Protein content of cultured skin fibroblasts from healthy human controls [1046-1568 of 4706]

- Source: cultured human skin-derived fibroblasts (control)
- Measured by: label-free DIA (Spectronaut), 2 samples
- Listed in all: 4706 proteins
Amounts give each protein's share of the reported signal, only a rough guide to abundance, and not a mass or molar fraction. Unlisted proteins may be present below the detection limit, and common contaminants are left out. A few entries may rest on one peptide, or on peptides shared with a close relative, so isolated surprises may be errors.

Symbol	Protein name	Abundance (%)
GNPNAT1	Glucosamine 6-phosphate N-acetyltransferase	0.014
TBC1D17	TBC1 domain family member 17	0.014
SNRPA1	U2 small nuclear ribonucleoprotein A'	0.014
PSMD4	26S proteasome non-ATPase regulatory subunit 4	0.014
ACTN2	Alpha-actinin-2	0.014
MBOAT7	Membrane-bound acylglycerophosphatidylinositol O-acyltransferase MBOAT7	0.014
FKBP11	Peptidyl-prolyl cis-trans isomerase FKBP11	0.014
NECAP2	Adaptin ear-binding coat-associated protein 2	0.014
IDH3A	Isocitrate dehydrogenase [NAD] subunit alpha, mitochondrial	0.014
EPN1	Epsin-1	0.014
NAPA	Alpha-soluble NSF attachment protein	0.014
SCCPDH	Saccharopine dehydrogenase-like oxidoreductase	0.014
TXNDC12	Thioredoxin domain-containing protein 12	0.014
SLC25A46	Mitochondrial outer membrane protein SLC25A46	0.014
WDR77	Methylosome protein WDR77	0.014
RSL1D1	Ribosomal L1 domain-containing protein 1	0.014
ERO1A	ERO1-like protein alpha	0.014
COPZ1	Coatomer subunit zeta-1	0.014
BASP1	Brain acid soluble protein 1	0.014
HSD17B10	3-hydroxyacyl-CoA dehydrogenase type-2	0.014
EIF2A	Eukaryotic translation initiation factor 2A	0.014
EIF3G	Eukaryotic translation initiation factor 3 subunit G	0.014
NDUFA9	NADH dehydrogenase [ubiquinone] 1 alpha subcomplex subunit 9, mitochondrial	0.014
PURA	Transcriptional activator protein Pur-alpha	0.014
MTA2	Metastasis-associated protein MTA2	0.014
OXSR1	Serine/threonine-protein kinase OSR1	0.014
COPZ2	Coatomer subunit zeta-2	0.014
ALYREF	THO complex subunit 4	0.014
LIMS1	LIM and senescent cell antigen-like-containing domain protein 1	0.014
NCEH1	Neutral cholesterol ester hydrolase 1	0.014
GALNT2	Polypeptide N-acetylgalactosaminyltransferase 2	0.014
MTCH1	Mitochondrial carrier homolog 1	0.014
PSMD9	26S proteasome non-ATPase regulatory subunit 9	0.014
HEBP1	Heme-binding protein 1	0.013
PICALM	Phosphatidylinositol-binding clathrin assembly protein	0.013
POGLUT3	Protein O-glucosyltransferase 3	0.013
CRYZ	Quinone oxidoreductase	0.013
ABI1	Abl interactor 1	0.013
AIDA	Axin interactor, dorsalization-associated protein	0.013
ACBD3	Golgi resident protein GCP60	0.013
POFUT1	GDP-fucose protein O-fucosyltransferase 1	0.013
ATOX1	Copper transport protein ATOX1	0.013
TRAM1	Translocating chain-associated membrane protein 1	0.013
TMEM87B	Transmembrane protein 87B	0.013
GYG1	Glycogenin-1	0.013
ECHDC1	Ethylmalonyl-CoA decarboxylase	0.013
SARNP	SAP domain-containing ribonucleoprotein	0.013
PRKAR1A	cAMP-dependent protein kinase type I-alpha regulatory subunit	0.013
MLEC	Malectin	0.013
PRPS1	Ribose-phosphate pyrophosphokinase 1	0.013
MTPN	Myotrophin	0.013
IRAK4	Interleukin-1 receptor-associated kinase 4	0.013
HEXA	Beta-hexosaminidase subunit alpha	0.013
TRA2A	Transformer-2 protein homolog alpha	0.013
BLVRA	Biliverdin reductase A	0.013
NDUFB10	NADH dehydrogenase [ubiquinone] 1 beta subcomplex subunit 10	0.013
ATP2B2	Plasma membrane calcium-transporting ATPase 2	0.013
NEK7	Serine/threonine-protein kinase Nek7	0.013
DLD	Dihydrolipoyl dehydrogenase, mitochondrial	0.013
GBA1	Lysosomal acid glucosylceramidase	0.013
ATP6V1E1	V-type proton ATPase subunit E 1	0.013
RAB32	Ras-related protein Rab-32	0.013
DDX21	Nucleolar RNA helicase 2	0.013
KRTCAP2	Dolichyl-diphosphooligosaccharide--protein glycosyltransferase subunit KCP2	0.013
PRAF2	PRA1 family protein 2	0.013
JPT1	Jupiter microtubule associated homolog 1	0.013
FAT1	Protocadherin Fat 1	0.013
MTHFD1L	Monofunctional C1-tetrahydrofolate synthase, mitochondrial	0.013
PLCB3	1-phosphatidylinositol 4,5-bisphosphate phosphodiesterase beta-3	0.013
COL3A1	Collagen alpha-1(III) chain	0.013
BCAT1	Branched-chain-amino-acid aminotransferase, cytosolic	0.013
LYPLA1	Acyl-protein thioesterase 1	0.013
CTSL	Procathepsin L	0.013
NSFL1C	NSFL1 cofactor p47	0.013
SRRM2	Serine/arginine repetitive matrix protein 2	0.013
SEC24C	Protein transport protein Sec24C	0.013
SCRN1	Secernin-1	0.013
RPTOR	Regulatory-associated protein of mTOR	0.013
NDRG1	Protein NDRG1	0.013
CCND1	G1/S-specific cyclin-D1	0.013
BLMH	Bleomycin hydrolase	0.013
CPSF1	Cleavage and polyadenylation specificity factor subunit 1	0.013
PFKL	ATP-dependent 6-phosphofructokinase, liver type	0.013
SRP72	Signal recognition particle subunit SRP72	0.013
DCTN1	Dynactin subunit 1	0.013
NCKAP1	Nck-associated protein 1	0.013
PPP2R5D	Serine/threonine-protein phosphatase 2A 56 kDa regulatory subunit delta isoform	0.013
LRRC47	Leucine-rich repeat-containing protein 47	0.013
EIF2B5	Translation initiation factor eIF2B subunit epsilon	0.013
OSTC	Oligosaccharyltransferase complex subunit OSTC	0.013
COX7A2	Cytochrome c oxidase subunit 7A2, mitochondrial	0.013
IMMT	MICOS complex subunit MIC60	0.013
DNAJA1	DnaJ homolog subfamily A member 1	0.013
CLNS1A	Methylosome subunit pICln	0.013
MPDU1	Mannose-P-dolichol utilization defect 1 protein	0.013
INPP1	Inositol polyphosphate 1-phosphatase	0.013
SIPA1	Signal-induced proliferation-associated protein 1	0.013
UFL1	E3 UFM1-protein ligase 1	0.013
POMP	Proteasome maturation protein	0.012
SRSF9	Serine/arginine-rich splicing factor 9	0.012
COL14A1	Collagen alpha-1(XIV) chain	0.012
ATP5F1D	ATP synthase F(1) complex subunit delta, mitochondrial	0.012
GOLT1B	Vesicle transport protein GOT1B	0.012
SAMM50	Sorting and assembly machinery component 50 homolog	0.012
BBS2	BBSome complex member BBS2	0.012
PACSIN2	Protein kinase C and casein kinase substrate in neurons protein 2	0.012
EIF3I	Eukaryotic translation initiation factor 3 subunit I	0.012
HPRT1	Hypoxanthine-guanine phosphoribosyltransferase	0.012
FAM98A	Protein FAM98A	0.012
LARP1	La-related protein 1	0.012
LMF2	Lipase maturation factor 2	0.012
GLIPR2	Golgi-associated plant pathogenesis-related protein 1	0.012
DENR	Density-regulated protein	0.012
GMPPB	Mannose-1-phosphate guanylyltransferase catalytic subunit beta	0.012
CTSA	Lysosomal protective protein	0.012
GSTM3	Glutathione S-transferase Mu 3	0.012
POLR1G	DNA-directed RNA polymerase I subunit RPA34	0.012
SLC16A3	Monocarboxylate transporter 4	0.012
EDF1	Endothelial differentiation-related factor 1	0.012
TNS1	Tensin-1	0.012
MAP7D1	MAP7 domain-containing protein 1	0.012
PHAX	Phosphorylated adapter RNA export protein	0.012
SRSF6	Serine/arginine-rich splicing factor 6	0.012
SSBP1	Single-stranded DNA-binding protein, mitochondrial	0.012
MRPL50	Large ribosomal subunit protein mL50	0.012
ACTR1B	Beta-centractin	0.012
TPP2	Tripeptidyl-peptidase 2	0.012
KDELR3	ER lumen protein-retaining receptor 3	0.012
MGLL	Monoglyceride lipase	0.012
SF3A3	Splicing factor 3A subunit 3	0.012
SNRPC	U1 small nuclear ribonucleoprotein C	0.012
PRPF19	Pre-mRNA-processing factor 19	0.012
DNAJB4	DnaJ homolog subfamily B member 4	0.012
MTX3	Metaxin-3	0.012
DAD1	Dolichyl-diphosphooligosaccharide--protein glycosyltransferase subunit DAD1	0.012
SNX17	Sorting nexin-17	0.012
TGFBI	Transforming growth factor-beta-induced protein ig-h3	0.012
AP3S1	AP-3 complex subunit sigma-1	0.012
SACM1L	Phosphatidylinositol-3-phosphatase SAC1	0.012
H1-4	Histone H1.4	0.012
PAPSS2	Bifunctional 3'-phosphoadenosine 5'-phosphosulfate synthase 2	0.012
FUBP3	Far upstream element-binding protein 3	0.012
GALK1	Galactokinase	0.012
CNN3	Calponin-3	0.012
ACAT2	Acetyl-CoA acetyltransferase, cytosolic	0.012
U2AF2	Splicing factor U2AF 65 kDa subunit	0.012
SUMF2	Inactive C-alpha-formylglycine-generating enzyme 2	0.012
ATP6V1B2	V-type proton ATPase subunit B, brain isoform	0.012
SF3A1	Splicing factor 3A subunit 1	0.012
SUGT1	Protein SGT1 homolog	0.012
NNT	NAD(P) transhydrogenase, mitochondrial	0.012
DYNLRB1	Dynein light chain roadblock-type 1	0.012
APEX1	DNA repair nuclease/redox regulator APEX1	0.012
RCN2	Reticulocalbin-2	0.012
RO60	RNA-binding protein RO60	0.012
MSRB3	Methionine-R-sulfoxide reductase B3	0.012
CCDC124	Coiled-coil domain-containing protein 124	0.012
CKAP5	Cytoskeleton-associated protein 5	0.012
CYBRD1	Plasma membrane ascorbate-dependent reductase CYBRD1	0.012
PRKCI	Protein kinase C iota type	0.012
PDIA5	Protein disulfide-isomerase A5	0.012
HNRNPAB	Heterogeneous nuclear ribonucleoprotein A/B	0.012
UBE2N	Ubiquitin-conjugating enzyme E2 N	0.012
TRAP1	Heat shock protein 75 kDa, mitochondrial	0.012
BCAR1	Breast cancer anti-estrogen resistance protein 1	0.012
LSM12	Protein LSM12	0.012
EPS8L2	Epidermal growth factor receptor kinase substrate 8-like protein 2	0.012
MEMO1	Protein MEMO1	0.012
CHMP4B	Charged multivesicular body protein 4b	0.012
DBI	Acyl-CoA-binding protein	0.012
KLC1	Kinesin light chain 1	0.012
PQBP1	Polyglutamine-binding protein 1	0.012
NDUFB8	NADH dehydrogenase [ubiquinone] 1 beta subcomplex subunit 8, mitochondrial	0.012
H1-0	Histone H1.0	0.011
LAMTOR3	Ragulator complex protein LAMTOR3	0.011
DSG3	Desmoglein-3	0.011
UNC13D	Protein unc-13 homolog D	0.011
ECH1	Delta(3,5)-Delta(2,4)-dienoyl-CoA isomerase, mitochondrial	0.011
DSP	Desmoplakin	0.011
AKT1	RAC-alpha serine/threonine-protein kinase	0.011
ITGA1	Integrin alpha-1	0.011
TMEM119	Transmembrane protein 119	0.011
WDR45	WD repeat domain phosphoinositide-interacting protein 4	0.011
THRAP3	Thyroid hormone receptor-associated protein 3	0.011
RBMX	RNA-binding motif protein, X chromosome	0.011
LMCD1	LIM and cysteine-rich domains protein 1	0.011
DDAH2	Putative hydrolase DDAH2	0.011
LRPAP1	Alpha-2-macroglobulin receptor-associated protein	0.011
CARHSP1	Calcium-regulated heat-stable protein 1	0.011
CZIB	CXXC motif containing zinc binding protein	0.011
YBX1	Y-box-binding protein 1	0.011
PPIF	Peptidyl-prolyl cis-trans isomerase F, mitochondrial	0.011
ELOC	Elongin-C	0.011
EIF4A2	Eukaryotic initiation factor 4A-II	0.011
SRSF2	Serine/arginine-rich splicing factor 2	0.011
DLAT	Dihydrolipoyllysine-residue acetyltransferase component of pyruvate dehydrogenase complex, mitochondrial	0.011
FAM114A1	Protein NOXP20	0.011
TRAPPC3	Trafficking protein particle complex subunit 3	0.011
NDUFB7	NADH dehydrogenase [ubiquinone] 1 beta subcomplex subunit 7	0.011
SMS	Spermine synthase	0.011
TSN	Translin	0.011
COPS5	COP9 signalosome complex subunit 5	0.011
PYM1	Partner of Y14 and mago	0.011
METAP1	Methionine aminopeptidase 1	0.011
TECR	Very-long-chain enoyl-CoA reductase	0.011
DTYMK	Thymidylate kinase	0.011
UQCR10	Cytochrome b-c1 complex subunit 9	0.011
NPLOC4	Nuclear protein localization protein 4 homolog	0.011
IMPA1	Inositol monophosphatase 1	0.011
OGDH	2-oxoglutarate dehydrogenase complex component E1	0.011
RRAS	Ras-related protein R-Ras	0.011
NDUFV2	NADH dehydrogenase [ubiquinone] flavoprotein 2, mitochondrial	0.011
NRAS	GTPase NRas	0.011
PFDN2	Prefoldin subunit 2	0.011
KTN1	Kinectin	0.011
TUBA4A	Tubulin alpha-4A chain	0.011
NIT1	Deaminated glutathione amidase	0.011
DNASE2	Deoxyribonuclease-2-alpha	0.011
TCEA1	Transcription elongation factor A protein 1	0.011
UBXN1	UBX domain-containing protein 1	0.011
CARS1	Cysteine--tRNA ligase, cytoplasmic	0.011
COX6C	Cytochrome c oxidase subunit 6C	0.011
FBL	rRNA 2'-O-methyltransferase fibrillarin	0.011
CCN2	CCN family member 2	0.011
TGFB1I1	Transforming growth factor beta-1-induced transcript 1 protein	0.011
SNRNP200	U5 small nuclear ribonucleoprotein 200 kDa helicase	0.011
STAMBP	STAM-binding protein	0.011
LTA4H	Leukotriene A-4 hydrolase	0.011
GPX7	Glutathione peroxidase 7	0.011
BACC1	BPTF-associated chromatin complex component 1	0.011
UQCRC2	Cytochrome b-c1 complex subunit 2, mitochondrial	0.011
RPL30	Large ribosomal subunit protein eL30	0.011
ECI1	Enoyl-CoA delta isomerase 1, mitochondrial	0.011
YIPF5	Protein YIPF5	0.011
POR	NADPH--cytochrome P450 reductase	0.011
DUSP3	Dual specificity protein phosphatase 3	0.011
PCK2	Phosphoenolpyruvate carboxykinase [GTP], mitochondrial	0.011
HACD2	Very-long-chain (3R)-3-hydroxyacyl-CoA dehydratase 2	0.011
ATP1B3	Sodium/potassium-transporting ATPase subunit beta-3	0.011
HOOK3	Protein Hook homolog 3	0.011
TMED2	Transmembrane emp24 domain-containing protein 2	0.011
CEMIP	Cell migration-inducing and hyaluronan-binding protein	0.011
PUM1	Pumilio homolog 1	0.011
COPS4	COP9 signalosome complex subunit 4	0.011
CD47	Leukocyte surface antigen CD47	0.011
DERL2	Derlin-2	0.011
CAST	Calpastatin	0.011
PEF1	Peflin	0.011
UMPS	Uridine 5'-monophosphate synthase	0.011
UBE2R2	Ubiquitin-conjugating enzyme E2 R2	0.011
NENF	Neudesin	0.011
PPP1CC	Serine/threonine-protein phosphatase PP1-gamma catalytic subunit	0.011
FIS1	Mitochondrial fission 1 protein	0.011
NDUFB3	NADH dehydrogenase [ubiquinone] 1 beta subcomplex subunit 3	0.011
NEXN	Nexilin	0.011
MAT2B	Methionine adenosyltransferase 2 subunit beta	0.011
TMEM258	Dolichyl-diphosphooligosaccharide--protein glycosyltransferase subunit TMEM258	0.011
RABIF	Guanine nucleotide exchange factor MSS4	0.011
ABCB10	ATP-binding cassette sub-family B member 10, mitochondrial	0.011
LRRC15	Leucine-rich repeat-containing protein 15	0.011
ADSS2	Adenylosuccinate synthetase isozyme 2	0.011
TIAL1	Nucleolysin TIAR	0.011
BPNT1	3'(2'),5'-bisphosphate nucleotidase 1	0.011
PSMB7	Proteasome subunit beta type-7	0.011
TMEM165	Putative divalent cation/proton antiporter TMEM165	0.011
FXR1	RNA-binding protein FXR1	0.011
RBPMS	RNA-binding protein with multiple splicing	0.011
LANCL1	Glutathione S-transferase LANCL1	0.011
GPX1	Glutathione peroxidase 1	0.011
STT3B	Dolichyl-diphosphooligosaccharide--protein glycosyltransferase subunit STT3B	0.011
SNX5	Sorting nexin-5	0.01
SLC35B2	Adenosine 3'-phospho 5'-phosphosulfate transporter 1	0.01
GYS1	Glycogen [starch] synthase, muscle	0.01
AMPD2	AMP deaminase 2	0.01
AP1G1	AP-1 complex subunit gamma-1	0.01
XPOT	Exportin-T	0.01
HUWE1	E3 ubiquitin-protein ligase HUWE1	0.01
RBM39	RNA-binding protein 39	0.01
MCFD2	Multiple coagulation factor deficiency protein 2	0.01
SEC23B	Protein transport protein Sec23B	0.01
FTH1	Ferritin heavy chain	0.01
SPAG9	C-Jun-amino-terminal kinase-interacting protein 4	0.01
SCAMP4	Secretory carrier-associated membrane protein 4	0.01
FAM3C	Protein FAM3C	0.01
TIMP1	Metalloproteinase inhibitor 1	0.01
SPCS1	Signal peptidase complex subunit 1	0.01
GOLM2	Protein GOLM2	0.01
AK3	GTP:AMP phosphotransferase AK3, mitochondrial	0.01
ATG3	Ubiquitin-like-conjugating enzyme ATG3	0.01
LMOD1	Leiomodin-1	0.01
AP3M1	AP-3 complex subunit mu-1	0.01
MTAP	S-methyl-5'-thioadenosine phosphorylase	0.01
SWAP70	Switch-associated protein 70	0.01
NR3C1	Glucocorticoid receptor	0.01
PTGES3	Prostaglandin E synthase 3	0.01
FSTL1	Follistatin-related protein 1	0.01
RAB23	Ras-related protein Rab-23	0.01
PSPC1	Paraspeckle component 1	0.01
TOR1AIP1	Torsin-1A-interacting protein 1	0.01
SGSH	N-sulphoglucosamine sulphohydrolase	0.01
LUM	Lumican	0.01
TCIRG1	V-type proton ATPase 116 kDa subunit a 3	0.01
NSDHL	Sterol-4-alpha-carboxylate 3-dehydrogenase, decarboxylating	0.01
ERLEC1	Endoplasmic reticulum lectin 1	0.01
NUCB2	Nucleobindin-2	0.01
AP2A2	AP-2 complex subunit alpha-2	0.01
HEBP2	Heme-binding protein 2	0.01
TXN2	Thioredoxin, mitochondrial	0.01
DRAP1	Dr1-associated corepressor	0.01
PDCD10	Programmed cell death protein 10	0.01
DERL1	Derlin-1	0.01
TMEM214	Transmembrane protein 214	0.01
MACF1	Microtubule-actin cross-linking factor 1, isoforms 1/2/3/4/5	0.01
CAMSAP2	Calmodulin-regulated spectrin-associated protein 2	0.01
MCCC2	Methylcrotonoyl-CoA carboxylase beta chain, mitochondrial	0.01
ADISSP	Adipose-secreted signaling protein	0.01
FARSA	Phenylalanine--tRNA ligase alpha subunit	0.01
XPNPEP1	Xaa-Pro aminopeptidase 1	0.01
CISD2	CDGSH iron-sulfur domain-containing protein 2	0.01
UBA6	Ubiquitin-like modifier-activating enzyme 6	0.01
ACAA1	3-ketoacyl-CoA thiolase, peroxisomal	0.01
ELOB	Elongin-B	0.01
CAV2	Caveolin-2	0.01
SMARCB1	SWI/SNF-related matrix-associated actin-dependent regulator of chromatin subfamily B member 1	0.01
CC2D1B	Coiled-coil and C2 domain-containing protein 1B	0.01
RNASEH2C	Ribonuclease H2 subunit C	0.01
EIF2S3	Eukaryotic translation initiation factor 2 subunit 3	0.01
VPS4B	Vacuolar protein sorting-associated protein 4B	0.01
MMGT1	ER membrane protein complex subunit 5	0.01
HDGF	Hepatoma-derived growth factor	0.01
PCMT1	Protein-L-isoaspartate(D-aspartate) O-methyltransferase	0.01
RAP1GDS1	Rap1 GTPase-GDP dissociation stimulator 1	0.01
KIF1B	Kinesin-like protein KIF1B	0.01
PRMT5	Protein arginine N-methyltransferase 5	0.01
MT-CYB	Cytochrome b	0.01
DPP3	Dipeptidyl peptidase 3	0.01
POGZ	Pogo transposable element with ZNF domain	0.01
NUDT5	ADP-sugar pyrophosphatase	0.01
BAG3	BAG family molecular chaperone regulator 3	0.01
MMP2	72 kDa type IV collagenase	0.01
KPNA6	Importin subunit alpha-7	0.01
SEC63	Translocation protein SEC63 homolog	0.01
RAB13	Ras-related protein Rab-13	0.0099
IAH1	Isoamyl acetate-hydrolyzing esterase 1 homolog	0.0099
PTPN13	Tyrosine-protein phosphatase non-receptor type 13	0.0099
HADH	Hydroxyacyl-coenzyme A dehydrogenase, mitochondrial	0.0099
ADGRE5	Adhesion G protein-coupled receptor E5	0.0099
COPS6	COP9 signalosome complex subunit 6	0.0099
VAMP5	Vesicle-associated membrane protein 5	0.0099
STOM	Stomatin	0.0099
ETFA	Electron transfer flavoprotein subunit alpha, mitochondrial	0.0099
SYNPO2	Synaptopodin-2	0.0099
DNAJC2	DnaJ homolog subfamily C member 2	0.0099
SERPINB8	Serpin B8	0.0099
PREP	Prolyl endopeptidase	0.0099
TMED7	Transmembrane emp24 domain-containing protein 7	0.0099
PLBD2	Putative phospholipase B-like 2	0.0099
SGTA	Small glutamine-rich tetratricopeptide repeat-containing protein alpha	0.0098
STUB1	E3 ubiquitin-protein ligase CHIP	0.0098
UROD	Uroporphyrinogen decarboxylase	0.0098
FAH	Fumarylacetoacetase	0.0098
ALCAM	CD166 antigen	0.0098
TOR1A	Torsin-1A	0.0098
CTPS1	CTP synthase 1	0.0098
NDUFS7	NADH dehydrogenase [ubiquinone] iron-sulfur protein 7, mitochondrial	0.0098
SNX12	Sorting nexin-12	0.0097
MRPS11	Small ribosomal subunit protein uS11m	0.0097
DNAJC3	DnaJ homolog subfamily C member 3	0.0097
FABP5	Fatty acid-binding protein 5	0.0097
ASS1	Argininosuccinate synthase	0.0097
ANO10	Anoctamin-10	0.0097
TRAPPC5	Trafficking protein particle complex subunit 5	0.0097
SRSF10	Serine/arginine-rich splicing factor 10	0.0097
PDCD5	Programmed cell death protein 5	0.0097
CTSC	Dipeptidyl peptidase 1	0.0097
MRPL15	Large ribosomal subunit protein uL15m	0.0097
MTCH2	Mitochondrial carrier homolog 2	0.0097
GORASP2	Golgi reassembly-stacking protein 2	0.0097
MCM5	DNA replication licensing factor MCM5	0.0096
NSUN2	RNA cytosine C(5)-methyltransferase NSUN2	0.0096
SPTLC1	Serine palmitoyltransferase 1	0.0096
SLC25A1	Tricarboxylate transport protein, mitochondrial	0.0096
CPT1A	Carnitine O-palmitoyltransferase 1, liver isoform	0.0096
VPS4A	Vacuolar protein sorting-associated protein 4A	0.0096
DTD1	D-aminoacyl-tRNA deacylase 1	0.0096
ATP6V1G1	V-type proton ATPase subunit G 1	0.0096
UFC1	Ubiquitin-fold modifier-conjugating enzyme 1	0.0096
SLIRP	SRA stem-loop-interacting RNA-binding protein, mitochondrial	0.0095
RALGAPA1	Ral GTPase-activating protein subunit alpha-1	0.0095
DYNC1I2	Cytoplasmic dynein 1 intermediate chain 2	0.0095
ASAH1	Acid ceramidase	0.0095
H1-2	Histone H1.2	0.0095
BDH2	Dehydrogenase/reductase SDR family member 6	0.0095
GMPPA	Mannose-1-phosphate guanylyltransferase regulatory subunit alpha	0.0095
TMEM123	Porimin	0.0094
TMSB4X	Thymosin beta-4	0.0094
LAMC1	Laminin subunit gamma-1	0.0094
LSS	Lanosterol synthase	0.0094
ACOT8	Acyl-coenzyme A thioesterase 8	0.0094
FBLIM1	Filamin-binding LIM protein 1	0.0094
OCIAD1	OCIA domain-containing protein 1	0.0094
TFRC	Transferrin receptor protein 1	0.0094
HMOX1	Heme oxygenase 1	0.0094
VPS28	Vacuolar protein sorting-associated protein 28 homolog	0.0094
TJP1	Tight junction protein 1	0.0094
GPX4	Phospholipid hydroperoxide glutathione peroxidase GPX4	0.0093
CPSF6	Cleavage and polyadenylation specificity factor subunit 6	0.0093
UBR4	E3 ubiquitin-protein ligase UBR4	0.0093
RTRAF	RNA transcription, translation and transport factor protein	0.0093
UQCRB	Cytochrome b-c1 complex subunit 7	0.0093
KPNA3	Importin subunit alpha-4	0.0093
EIF4E2	Eukaryotic translation initiation factor 4E type 2	0.0092
PSMD6	26S proteasome non-ATPase regulatory subunit 6	0.0092
SUCLA2	Succinate--CoA ligase [ADP-forming] subunit beta, mitochondrial	0.0092
UNC45A	Protein unc-45 homolog A	0.0092
RNF214	RING finger protein 214	0.0092
RAC2	Ras-related C3 botulinum toxin substrate 2	0.0092
PTPN14	Tyrosine-protein phosphatase non-receptor type 14	0.0092
GSTK1	Glutathione S-transferase kappa 1	0.0092
ERLIN2	Erlin-2	0.0092
SIDT2	SID1 transmembrane family member 2	0.0092
TPM2	Tropomyosin beta chain	0.0092
ARL8B	ADP-ribosylation factor-like protein 8B	0.0091
NUMB	Protein numb homolog	0.0091
SELENOT	Thioredoxin reductase-like selenoprotein T	0.0091
TBL2	Transducin beta-like protein 2	0.0091
CNPY2	Protein canopy homolog 2	0.0091
AIMP1	Aminoacyl tRNA synthase complex-interacting multifunctional protein 1	0.0091
YTHDF3	YTH domain-containing family protein 3	0.0091
JAGN1	Protein jagunal homolog 1	0.0091
NDUFV1	NADH dehydrogenase [ubiquinone] flavoprotein 1, mitochondrial	0.009
CYB5R1	NADH-cytochrome b5 reductase 1	0.009
ROCK2	Rho-associated protein kinase 2	0.009
NUP93	Nuclear pore complex protein Nup93	0.009
WAPL	Wings apart-like protein homolog	0.009
PNPT1	Polyribonucleotide nucleotidyltransferase 1, mitochondrial	0.009
DUT	Deoxyuridine 5'-triphosphate nucleotidohydrolase, mitochondrial	0.009
TOLLIP	Toll-interacting protein	0.009
OBSL1	Obscurin-like protein 1	0.0089
SMN1	Survival motor neuron protein	0.0089
DDX42	ATP-dependent RNA helicase DDX42	0.0089
CCDC47	PAT complex subunit CCDC47	0.0089
NDUFA10	NADH dehydrogenase [ubiquinone] 1 alpha subcomplex subunit 10, mitochondrial	0.0089
MCM7	DNA replication licensing factor MCM7	0.0089
PAPSS1	Bifunctional 3'-phosphoadenosine 5'-phosphosulfate synthase 1	0.0089
MCM2	DNA replication licensing factor MCM2	0.0089
DPYD	Dihydropyrimidine dehydrogenase [NADP(+)]	0.0089
SUPT16H	FACT complex subunit SPT16	0.0089
MMS19	MMS19 nucleotide excision repair protein homolog	0.0089
PLOD2	Procollagen-lysine,2-oxoglutarate 5-dioxygenase 2	0.0089
PPP1R18	Phostensin	0.0089
PNPO	Pyridoxine-5'-phosphate oxidase	0.0089
EMC7	Endoplasmic reticulum membrane protein complex subunit 7	0.0088
EFHD2	EF-hand domain-containing protein D2	0.0088
PCYT1A	Choline-phosphate cytidylyltransferase A	0.0088
ETNPPL	Ethanolamine-phosphate phospho-lyase	0.0088
FDPS	Farnesyl pyrophosphate synthase	0.0088
CREB1	Cyclic AMP-responsive element-binding protein 1	0.0088
VPS39	Vam6/Vps39-like protein	0.0088
CHMP3	Charged multivesicular body protein 3	0.0088
CAT	Catalase	0.0087
PPP2R2A	Serine/threonine-protein phosphatase 2A 55 kDa regulatory subunit B alpha isoform	0.0087
STXBP1	Syntaxin-binding protein 1	0.0087
GBF1	Golgi-specific brefeldin A-resistance guanine nucleotide exchange factor 1	0.0087
DUSP12	Dual specificity protein phosphatase 12	0.0087
PSME3	Proteasome activator complex subunit 3	0.0087
DYNC1LI1	Cytoplasmic dynein 1 light intermediate chain 1	0.0087
PDE5A	cGMP-specific 3',5'-cyclic phosphodiesterase	0.0087
PSPH	Phosphoserine phosphatase	0.0087
RHOG	Rho-related GTP-binding protein RhoG	0.0087
IDE	Insulin-degrading enzyme	0.0087
MYO1D	Unconventional myosin-Id	0.0087
PPP3CA	Protein phosphatase 3 catalytic subunit alpha	0.0087
C19orf25	UPF0449 protein C19orf25	0.0087
PLAUR	Urokinase plasminogen activator surface receptor	0.0087
FUCA1	Tissue alpha-L-fucosidase	0.0087
TMED5	Transmembrane emp24 domain-containing protein 5	0.0086
TES	Testin	0.0086
C1QBP	Complement component 1 Q subcomponent-binding protein, mitochondrial	0.0086
OSBP	Oxysterol-binding protein 1	0.0086
PAFAH1B3	Platelet-activating factor acetylhydrolase IB subunit alpha1	0.0086
PCM1	Pericentriolar material 1 protein	0.0086
RCC2	Protein RCC2	0.0086
CHMP2A	Charged multivesicular body protein 2a	0.0086
HMGB3	High mobility group protein B3	0.0085
RCC1	Regulator of chromosome condensation	0.0085
FEN1	Flap endonuclease 1	0.0085
NXF1	Nuclear RNA export factor 1	0.0085
CLINT1	Clathrin interactor 1	0.0085
COPS3	COP9 signalosome complex subunit 3	0.0085
LAMTOR1	Ragulator complex protein LAMTOR1	0.0085
CPQ	Carboxypeptidase Q	0.0085
PPFIBP1	Liprin-beta-1	0.0085
ZRANB2	Zinc finger Ran-binding domain-containing protein 2	0.0085
LNPEP	Leucyl-cystinyl aminopeptidase	0.0085
SYNGR1	Synaptogyrin-1	0.0085
ITGA3	Integrin alpha-3	0.0085
KCTD12	BTB/POZ domain-containing protein KCTD12	0.0085
FNDC3A	Fibronectin type-III domain-containing protein 3A	0.0085
GNAI3	Guanine nucleotide-binding protein G(i) subunit alpha-3	0.0084
VPS37A	Vacuolar protein sorting-associated protein 37A	0.0084
NDUFB4	NADH dehydrogenase [ubiquinone] 1 beta subcomplex subunit 4	0.0084
GLB1	Beta-galactosidase	0.0084
DNAJC13	DnaJ homolog subfamily C member 13	0.0084
MYG1	MYG1 exonuclease	0.0084
ALAD	Delta-aminolevulinic acid dehydratase	0.0084
UTRN	Utrophin	0.0084
RP2	Protein XRP2	0.0084
COPS7A	COP9 signalosome complex subunit 7a	0.0083
STS	Steryl-sulfatase	0.0083
RPS27A	Ubiquitin-ribosomal protein eS31 fusion protein	0.0083
CRABP2	Cellular retinoic acid-binding protein 2	0.0083
LONP1	Lon protease homolog, mitochondrial	0.0083
PFAS	Phosphoribosylformylglycinamidine synthase	0.0083
RHEB	GTP-binding protein Rheb	0.0083
SLC16A2	Monocarboxylate transporter 8	0.0083
CSTF2T	Cleavage stimulation factor subunit 2 tau variant	0.0083
STING1	Stimulator of interferon genes protein	0.0083
KIFBP	KIF-binding protein	0.0083
PRKAA1	5'-AMP-activated protein kinase catalytic subunit alpha-1	0.0083
NDUFS3	NADH dehydrogenase [ubiquinone] iron-sulfur protein 3, mitochondrial	0.0083
PLD3	5'-3' exonuclease PLD3	0.0083
UFD1	Ubiquitin recognition factor in ER-associated degradation protein 1	0.0083